# SecS, O-phosphoseryl-tRNA(Sec) selenium transferase in Drosophila melanogaster

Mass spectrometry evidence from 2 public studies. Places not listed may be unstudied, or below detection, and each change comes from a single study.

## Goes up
P. entomophila infection (6 h) vs uninfected, in dissected guts of adult male Drosophila melanogaster: 1.5-fold (n=5)
P. entomophila infection (16 h) vs uninfected, in dissected guts of adult male Drosophila melanogaster: 2.2-fold (n=5)
P. entomophila infection (16 h) vs uninfected, in dissected guts of adult female Drosophila melanogaster: 2-fold (n=5)

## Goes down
germ-free vs conventionally reared, in whole Drosophila melanogaster flies: 2.7-fold (n=3)